**Metabolites identified in blood plasma of untreated mice**

Blood plasma was collected from untreated control mice in a study of how envenomation by Bothrops and Daboia vipers alters the circulating metabolome. Compounds were identified by matching fragment spectra from liquid chromatography–tandem mass spectrometry in positive ion mode to spectral libraries. A library-matched list like this one captures only a small, ionisation-dependent subset of plasma metabolites.

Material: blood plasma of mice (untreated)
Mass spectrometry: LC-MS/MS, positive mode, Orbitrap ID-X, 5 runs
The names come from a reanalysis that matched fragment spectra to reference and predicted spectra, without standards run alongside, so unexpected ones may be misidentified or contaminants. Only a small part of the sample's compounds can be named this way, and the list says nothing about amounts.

Arginine: seen in 5 of 5 runs; Citric acid: seen in 5 of 5 runs; Citrulline: seen in 5 of 5 runs; Cytosine: seen in 5 of 5 runs; gamma-Glutamylalanine: seen in 5 of 5 runs; gamma-Glutamylmethionine: seen in 5 of 5 runs; Glu-Tyr: seen in 5 of 5 runs; Glycerophosphocholine: seen in 5 of 5 runs; Kynurenine: seen in 5 of 5 runs; Methionine: seen in 5 of 5 runs; Pantothenic acid: seen in 5 of 5 runs; Tryptophan: seen in 5 of 5 runs; Tyrosine: seen in 5 of 5 runs; Uric acid: seen in 5 of 5 runs; Pseudouridine: seen in 4 of 5 runs; Nicotinamide: seen in 2 of 5 runs; Urocanic acid: seen in 2 of 5 runs.

Most identifications are amino acids and their derivatives. Arginine and citrulline come from the urea cycle and nitric oxide pathways, kynurenine is the first major product of tryptophan breakdown, and gamma-glutamyl dipeptides are formed by gamma-glutamyl transferase during glutathione turnover.